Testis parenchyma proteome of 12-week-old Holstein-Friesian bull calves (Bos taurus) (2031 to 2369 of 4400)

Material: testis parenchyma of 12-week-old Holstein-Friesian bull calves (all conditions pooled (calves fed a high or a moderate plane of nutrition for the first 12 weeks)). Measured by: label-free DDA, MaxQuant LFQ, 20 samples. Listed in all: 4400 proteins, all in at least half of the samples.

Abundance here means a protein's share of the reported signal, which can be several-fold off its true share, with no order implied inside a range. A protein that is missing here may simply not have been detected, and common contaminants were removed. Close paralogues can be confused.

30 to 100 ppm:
gene	accession	name
AACS	F1N412	Uncharacterized protein
ABCB1	G3X771	Uncharacterized protein
ABI2	A7MB24	ABI2 protein
ACAD10	E1BGS2	Uncharacterized protein
ACSS2	A7YWF1	ACSS2 protein
ACTR1A	F2Z4F0	Uncharacterized protein
ACTR1B	A4IFE3	Beta-centractin
ACY1	F1MR63	Uncharacterized protein
ADAM17	E1B867	Uncharacterized protein
ADI1	Q3ZBL1	Acireductone dioxygenase
ADSS2	A7MBG0	Adenylosuccinate synthetase isozyme 2
AFG3L2	Q2KJI7	Mitochondrial inner membrane m-AAA protease component AFG3L2
AK1	P00570	Adenylate kinase isoenzyme 1
ALDH1A2	G3X6U1	Uncharacterized protein
ANXA10	F1MB53	Uncharacterized protein
APLP2	F1N226	Uncharacterized protein
APOB	E1BNR0	Uncharacterized protein
APOD	Q32KY0	Apolipoprotein D
APOL	Q3SZ27	MICOS complex subunit MIC27
APPL2	Q1RMW4	Adaptor protein, phosphotyrosine interaction, PH domain and leucine zipper containing 2
ARF6	G3N3N1	Uncharacterized protein
ARHGEF7	F1MBM9	Uncharacterized protein
ARID1A	E1B925	Uncharacterized protein
ARPIN	Q17QU3	Arpin
ATF7IP	F6Q7P1	Uncharacterized protein
ATP5MK	Q3ZBI7	ATP synthase F(0) complex subunit k, mitochondrial
ATP6V0D1	P61420	V-type proton ATPase subunit d 1
ATRX	F1MQ85	Uncharacterized protein
AVEN	E1BMD5	Uncharacterized protein
BAG6	F1MY28	Uncharacterized protein
BAX	O02703	Apoptosis regulator BAX
BCAP29	Q32KL9	B-cell receptor-associated protein 29
BCCIP	Q2NL37	BRCA2 and CDKN1A-interacting protein
BIN2	A4FUG5	BIN2 protein
BOLA-NC1	F1N4Y5	Ig-like domain-containing protein
BORCS7	Q2KIB7	BLOC-1-related complex subunit 7
BRD7	A6QLF6	BRD7 protein
C1QTNF6	F1MGK1	Uncharacterized protein
C4BPA	Q28065	C4b-binding protein alpha chain
C5H12orf57	Q32KM2	Protein C10
C7	Q29RQ1	Complement component C7
CA3	Q3SZX4	Carbonic anhydrase 3
CAB39	Q29RI6	Calcium-binding protein 39
CAV2	Q66WT7	Caveolin-2
CCDC47	Q3ZC50	PAT complex subunit CCDC47
CCDC50	F1MZZ9	Uncharacterized protein
CCDC69	A6QNP9	Coiled-coil domain-containing protein 69
CCDC86	Q2TBX7	Coiled-coil domain-containing protein 86
CD276	F1N2H6	Uncharacterized protein
CD47	Q9N0K1	Leukocyte surface antigen CD47
CDC42EP1	Q17QW1	Cdc42 effector protein 1
CDKN1B	A6QLS3	CDKN1B protein
CDKN2AIP	F1MTI2	Uncharacterized protein
CGGBP1	G3MZ52	Uncharacterized protein
CHAMP1	F1MFQ9	Uncharacterized protein
CIB1	Q17QE5	Calcium and integrin-binding protein 1
CLASP2	E1BQ15	Uncharacterized protein
CMTR1	A2VE39	Cap-specific mRNA (nucleoside-2'-O-)-methyltransferase 1
CNN2	Q3SYU6	Calponin-2
COA3	Q3T0E3	Cytochrome c oxidase assembly factor 3 homolog, mitochondrial
COL5A3	F1MJQ6	Uncharacterized protein
COL6A3	E1BB91	Uncharacterized protein
COLGALT2	F1N0V8	Uncharacterized protein
COMMD8	F1N7D3	Uncharacterized protein
COPZ1	P35604	Coatomer subunit zeta-1
CORO1C	A2VDN8	Coronin
CPNE3	A5PJY9	CPNE3 protein
CRYM	Q2KHX6	Ketimine reductase mu-crystallin
CSDA	A5D7Q4	CSDA protein
CTSW	F1MHV4	Uncharacterized protein
CTSZ	P05689	Cathepsin Z
CYP51A1	Q4PJW3	Lanosterol 14-alpha demethylase
DAP	Q5EAE6	Death-associated protein 1
DCP1A	F1N4I7	Uncharacterized protein
DDI2	E1B9T9	Uncharacterized protein
DHFR	P00376	Dihydrofolate reductase
DHRS1	Q2KIS4	Dehydrogenase/reductase (SDR family) member 1
DIDO1	E1BCR2	Uncharacterized protein
DNAJC2	Q1RMH9	DnaJ homolog subfamily C member 2
DNAJC7	F1N7H0	Uncharacterized protein
DPY30	Q2NKU6	Protein dpy-30 homolog
DRAP1	Q2YDP3	Dr1-associated corepressor
DUSP3	A7YY43	DUSP3 protein
E2F4	F1MBE6	Uncharacterized protein
ECHDC3	E1BLR8	Uncharacterized protein
EEFSEC	A3KN48	EEFSEC protein
EMC1	E1BBT8	Uncharacterized protein
EPN2	F1MYK3	Uncharacterized protein
ERO1A	A5PJN2	ERO1-like protein alpha
F1MJ52	F1MJ52	Protein kinase domain-containing protein
FADD	Q645M6	FAS-associated death domain protein
FAF2	Q2HJD0	FAS-associated factor 2
FAH	A5PKH3	Fumarylacetoacetase
FDFT1	Q32KR6	Squalene synthase
FKBP14	F1N4S5	Peptidylprolyl isomerase
FKBP5	G3MXV0	Peptidylprolyl isomerase
FNTA	P29702	Protein farnesyltransferase/geranylgeranyltransferase type-1 subunit alpha
FRMPD1	G3MZZ8	Uncharacterized protein
FXR1	Q2TBT7	RNA-binding protein FXR1
G3MWT1	G3MWT1	Ig-like domain-containing protein
G3MZL7	G3MZL7	Ferritin
G3X6B1	G3X6B1	Uncharacterized protein
G3X6N9	G3X6N9	Uncharacterized protein
GALK1	A6H768	Galactokinase
GCLC	Q32S38	Glutamate-cysteine ligase catalytic subunit
GID8	Q32L52	Glucose-induced degradation protein 8 homolog
GIGYF2	A7MB14	GIGYF2 protein
GLS	F1MM79	Uncharacterized protein
GNA11	P38409	Guanine nucleotide-binding protein subunit alpha-11
GNAI3	Q3ZCA7	Guanine nucleotide binding protein (G protein), alpha inhibiting activity polypeptide 3
GNB2	P11017	Guanine nucleotide-binding protein G(I)/G(S)/G(T) subunit beta-2
GNPDA2	Q17QL1	Glucosamine-6-phosphate deaminase 2
GPC1	G3X745	Glypican-1
GRN	E1BHY6	Uncharacterized protein
GSTK1	F1MRG0	Glutathione S-transferase kappa
GTF3C4	F1MC80	Uncharacterized protein
HBS1L	F1N1V0	HBS1-like protein
HDDC3	F1MR07	Uncharacterized protein
HSD17B11	Q2KIS5	Hydroxysteroid (17-beta) dehydrogenase 11
IGDCC4	F1MGX7	Uncharacterized protein
ISCA2	Q2TBG7	Iron-sulfur cluster assembly 2 homolog, mitochondrial
IST1	Q3ZBV1	IST1 homolog
ITSN1	G3N0W1	Uncharacterized protein
JCAD	A2VE02	Junctional cadherin 5-associated protein
JSP.1	F1MWX8	Ig-like domain-containing protein
JUP	Q8SPJ1	Junction plakoglobin
KANK2	Q1LZH7	KN motif and ankyrin repeat domain-containing protein 2
KIAA1468	E1BM42	RAB11 binding and LisH domain, coiled-coil and HEAT repeat containing
KIF13B	E1BGB0	Uncharacterized protein
KNG2	P01045	Kininogen-2
KPNA6	Q0V7M0	Importin subunit alpha-7
KYAT3	Q0P5G4	Kynurenine--oxoglutarate transaminase 3
LAMC3	F1N0T1	Uncharacterized protein
LANCL2	A6QPG6	LANCL2 protein
LAS1L	A6QP94	LAS1L protein
LGALSL	E1BKC9	Galectin
LIMD1	G5E5X0	LIM domain-containing protein 1
LOC282255	G5E5L8	Uncharacterized protein
LOC513659	E1BMK7	GB1/RHD3-type G domain-containing protein
LSM14B	E1BEY9	LSM family member 14B
LYAR	Q58DA3	Putative uncharacterized protein LYAR
LYPLA2	E1BIB8	palmitoyl-protein hydrolase
MAGED1	E1BDS1	Uncharacterized protein
MAN2B1	Q29451	Lysosomal alpha-mannosidase
MARS1	Q2T9L8	Methionine--tRNA ligase, cytoplasmic
MBL	O02659	Mannose-binding protein C
MBNL1	E1B8I9	Uncharacterized protein
MCAM	E1BHQ9	Uncharacterized protein
MCM2	F1N506	DNA helicase
MCM6	Q2KIZ8	DNA replication licensing factor MCM6
MFF	Q3ZCD8	Mitochondrial fission factor
MGC159500	A5PK88	MGC159500 protein
MKL2	E1BF37	Myocardin related transcription factor B
MOBKL1B	Q0VCJ5	MOB1, Mps One Binder kinase activator-like 1B (Yeast)
MOV10	Q0V8H6	Putative helicase MOV-10
MPP1	Q17QN6	55 kDa erythrocyte membrane protein
MPP6	F1MU05	Uncharacterized protein
MPZL1	Q32PI9	Myelin protein zero-like protein 1
MRC2	F1MPD1	Uncharacterized protein
MSH6	E1B9Q4	Uncharacterized protein
MTARC2	Q1LZH1	Mitochondrial amidoxime reducing component 2
MTCH2	Q9N285	Mitochondrial carrier homolog 2
MTSS1	E1BP52	Uncharacterized protein
MUM1L1	E1BJ16	PWWP domain containing 3B
MVP	Q3SYU9	Major vault protein
MYCBP2	E1BH40	Uncharacterized protein
MYO1C	Q27966	Unconventional myosin-Ic
NBN	F6PSE2	Nibrin
NCOR2	G3X7K5	Uncharacterized protein
NDRG3	A7MB28	Protein NDRG3
NDUFA9	P34943	NADH dehydrogenase [ubiquinone] 1 alpha subcomplex subunit 9, mitochondrial
NDUFB11	Q8HXG5	NADH dehydrogenase [ubiquinone] 1 beta subcomplex subunit 11, mitochondrial
NDUFB7	Q02368	NADH dehydrogenase [ubiquinone] 1 beta subcomplex subunit 7
NDUFC2	Q02827	NADH dehydrogenase [ubiquinone] 1 subunit C2
NDUFS2	P17694	NADH dehydrogenase [ubiquinone] iron-sulfur protein 2, mitochondrial
NELFA	F1MW50	Uncharacterized protein
NFIC	Q4ZJ65	Nuclear factor 1
NHP2	Q5E950	H/ACA ribonucleoprotein complex subunit 2
NIPSNAP3A	G3X6L8	Uncharacterized protein
NRAS	A5D7R9	NRAS protein
NRDC	F1MXX5	Uncharacterized protein
NSDHL	Q3ZBE9	Sterol-4-alpha-carboxylate 3-dehydrogenase, decarboxylating
NT5C1A	E1BF39	Uncharacterized protein
NUBP1	Q24K00	Cytosolic Fe-S cluster assembly factor NUBP1
NUP155	F1MNT1	Uncharacterized protein
NUP210	F1MPW7	Uncharacterized protein
NUPL1	A5D7B3	NUPL1 protein
PAPOLA	P25500	Poly(A) polymerase alpha
PCM1	E1BC93	Uncharacterized protein
PCNT	E1BKZ0	Uncharacterized protein
PDCD6	Q1LZ81	PDCD6 protein
PEG10	F1MTJ4	Uncharacterized protein
PEG3	Q6H236	Paternally-expressed gene 3 protein
PFKM	Q0IIG5	ATP-dependent 6-phosphofructokinase, muscle type
PHACTR2	F1MK25	Phosphatase and actin regulator
PIH1D1	Q0VCI6	PIH1 domain-containing protein 1
PIWIL2	E1B7E6	Uncharacterized protein
PLEKHA5	F1MYN1	Uncharacterized protein
PLRG1	Q2KID6	Pleiotropic regulator 1
PMPCB	Q3SZ71	Mitochondrial-processing peptidase subunit beta
pofut1	Q7YRE6	POFUT1 protein
POLR1C	Q32L22	DNA-directed RNA polymerases I and III subunit RPAC1
POLR2A	G3MZY8	DNA-directed RNA polymerase II subunit RPB1
POLR2B	A5PJW8	DNA-directed RNA polymerase II subunit RPB2
POLR2C	Q3T0Q3	DNA-directed RNA polymerase II subunit RPB3
POLR2M	Q17QE3	DNA-directed RNA polymerase II subunit GRINL1A
PON1	Q2KIW1	Paraoxonase 1
PPFIA1	E1BBK8	Uncharacterized protein
PPHLN1	Q0IIH2	Periphilin 1
PPM1F	E1BF95	Uncharacterized protein
PPP4R2	F1N3Z8	Uncharacterized protein
PPT1	P45478	Palmitoyl-protein thioesterase 1
PQBP1	Q2HJC9	Polyglutamine-binding protein 1
PRAF2	Q2KHX3	PRA1 family protein 2
PREPL	F1MZK8	Uncharacterized protein
PRKAB1	Q5BIS9	5'-AMP-activated protein kinase subunit beta-1
PRKAR1A	P00514	cAMP-dependent protein kinase type I-alpha regulatory subunit
PRMT5	A7YW45	Protein arginine N-methyltransferase 5
PRP4K	Q08DZ2	Serine/threonine-protein kinase PRP4 homolog
PRPF31	E1BM48	Uncharacterized protein
PRPF6	Q2KJJ0	Pre-mRNA-processing factor 6
PRPSAP2	A2VDS0	Phosphoribosyl pyrophosphate synthase-associated protein 2
PSAP	P26779	Prosaposin
PSMB3	P33672	Proteasome subunit beta type-3
PSMB7	Q2TBP0	Proteasome subunit beta type-7
PSME3	E1BM26	Uncharacterized protein
PTBP3	F1MPG6	Uncharacterized protein
PTPN23	E1BIU7	Uncharacterized protein
PTPRM	E1BPU9	Uncharacterized protein
Q2KIX7	Q2KIX7	Protein HP-25 homolog 1
QPRT	Q3T063	Nicotinate-nucleotide pyrophosphorylase [carboxylating]
RAB2A	Q148J4	RAB2A, member RAS oncogene family
RAB5B	F1MNI4	Uncharacterized protein
RAB8A	A4FV54	Ras-related protein Rab-8A
RAB9A	Q08DW1	RAB9A, member RAS oncogene family
RABL6	Q08DA0	Rab-like protein 6
RALB	A5D977	RALB protein
RBM14	Q5EA36	RNA-binding protein 14
RBM17	A7MB77	RBM17 protein
RDH11	E1BM93	Uncharacterized protein
RER1	A5PJ65	Protein RER1
RFX5	E1BGG6	Uncharacterized protein
RILPL1	Q17QG3	RILP-like protein 1
RING1	F1MUV0	Uncharacterized protein
RMDN1	Q32KL4	Regulator of microtubule dynamics protein 1
RMDN3	Q1JQC5	Regulator of microtubule dynamics protein 3
RNASET2	Q0III8	RNASET2 protein
RNF114	Q4U5R4	E3 ubiquitin-protein ligase RNF114
RNF20	A2VDP1	E3 ubiquitin-protein ligase BRE1A
RNF214	F1MLH7	Uncharacterized protein
ROCK2	Q28021	Rho-associated protein kinase 2
RPA2	Q2KI86	Replication protein A2, 32kDa
RPL21	G5E6D6	Similar to ribosomal protein L21
RPRD1A	Q0P5J9	Regulation of nuclear pre-mRNA domain-containing protein 1A
RPRD2	E1BK49	Uncharacterized protein
RPS10	Q3T0F4	Small ribosomal subunit protein eS10
RPS23	Q3T199	Small ribosomal subunit protein uS12
RRAS2	A5PKL2	RRAS2 protein
RSL1D1	A4FV97	Ribosomal L1 domain-containing protein 1
RTF1	F1N6E9	Uncharacterized protein
RUFY2	E1BMQ2	Uncharacterized protein
SACM1L	A6QL88	Phosphatidylinositol-3-phosphatase SAC1
SAMM50	Q2HJ55	Sorting and assembly machinery component 50 homolog
SAP18	Q3T022	Histone deacetylase complex subunit SAP18
SCAF4	F1MTX3	Uncharacterized protein
SEC24D	F1MV07	Uncharacterized protein
SERPINA7	Q9TT36	Thyroxine-binding globulin
SH3GL2	Q08DX1	SH3-domain GRB2-like 2
SHTN1	F1MUA7	Uncharacterized protein
SIPA1	A6QPH2	SIPA1 protein
SIRT1	F1MQB8	Uncharacterized protein
SKIV2L	E1BMS0	SKI2 subunit of superkiller complex
SLC25A12	A6QNM9	SLC25A12 protein
SLC25A4	P02722	ADP/ATP translocase 1
SLTM	E1BLT2	Uncharacterized protein
SMCHD1	F6RF21	Uncharacterized protein
SMU1	Q2TBS9	WD40 repeat-containing protein SMU1
SNRPA	Q2KIR1	U1 small nuclear ribonucleoprotein A
SNTB2	A7YWQ4	SNTB2 protein
SNX12	A6QR61	SNX12 protein
SPCS1	Q3T134	Signal peptidase complex subunit 1
SPCS2	E1BEI2	Uncharacterized protein
SPCS3	Q3SZU5	Signal peptidase complex subunit 3
SRA1	Q2HJF6	Steroid receptor RNA activator 1
SRPK2	F1MNS2	Uncharacterized protein
SSFA2	E1BET5	ITPR interacting domain containing 2
STX8	Q3T075	Syntaxin-8
SYMPK	E1BJF6	Uncharacterized protein
SYNRG	F1MI41	Uncharacterized protein
TAF15	E1BGX1	Uncharacterized protein
TAP2	F1MCG5	Uncharacterized protein
TAX1BP3	Q3ZCD3	Tax1 (Human T-cell leukemia virus type I) binding protein 3
TBCD	Q28205	Tubulin-specific chaperone D
TBL1XR1	F1MFJ6	Uncharacterized protein
TBL2	Q0P5H6	Transducin (Beta)-like 2
TCEAL4	F1MYN9	Uncharacterized protein
TEX264	Q32L30	Testis expressed 264
THEM2	A6QQ83	THEM2 protein
TIMM21	Q3SZV6	Mitochondrial import inner membrane translocase subunit Tim21
TIPRL	Q29RT7	TIP41, TOR signaling pathway regulator-like (S. cerevisiae)
TM9SF3	E1BMF1	Transmembrane 9 superfamily member
TMED1	Q2TBK5	Transmembrane emp24 domain-containing protein 1
TMED3	A2VDW4	Transmembrane emp24 protein transport domain containing 3
TMX3	A6QL97	TMX3 protein
TOLLIP	Q2LGB5	Toll-interacting protein
TOP1	F1MN93	Uncharacterized protein
TP53RK	A5PK80	TP53RK protein
TRIP10	G3MYE4	Thyroid hormone receptor interactor 10
TROVE2	F1MIZ7	RNA-binding protein RO60
TSC22D1	F1N4X3	TSC22 domain family member 1
TSTA3	Q2KIT8	Tissue specific transplantation antigen P35B
TUBA1C	Q3ZCJ7	Tubulin alpha-1C chain
TUBA4A	P81948	Tubulin alpha-4A chain
TWF1	Q56JV6	Twinfilin-1
TXNRD1	O62768	Thioredoxin reductase 1, cytoplasmic
U2SURP	F1MHP1	Uncharacterized protein
UBE2R2	E1BAB9	Uncharacterized protein
UBL4A	Q3SZ34	Ubiquitin-like 4A
UBL7	Q2KIS3	Ubiquitin-like protein 7
UBQLN4	F1N6D3	Uncharacterized protein
UFC1	Q5E953	Ubiquitin-fold modifier-conjugating enzyme 1
URI1	Q3B7M7	Unconventional prefoldin RPB5 interactor
VAMP8	Q3T0Y8	Vesicle-associated membrane protein 8
VCPIP1	E1BCH9	Uncharacterized protein
VPS13C	E1BPX1	Uncharacterized protein
WAC	F1MGS0	Uncharacterized protein
WAPL	E1BGC3	Uncharacterized protein
WASHC1	A7Z063	WASH complex subunit 1
WBP11	E1BNM6	Uncharacterized protein
WIPF3	F1N1J7	Uncharacterized protein
WNK1	E1BN63	Uncharacterized protein
WTAP	F1MN80	Uncharacterized protein
ZC3H14	Q3ZC82	Zinc finger CCCH domain-containing protein 14
ZC3H18	E1BC96	Uncharacterized protein
ZC3H4	E1BHZ4	Uncharacterized protein
ZFAND6	Q3SZY7	AN1-type zinc finger protein 6
ZFR	F1N0Y9	Uncharacterized protein
ZMPSTE24	E1BMF2	Uncharacterized protein
ZNF609	E1B9Q8	Uncharacterized protein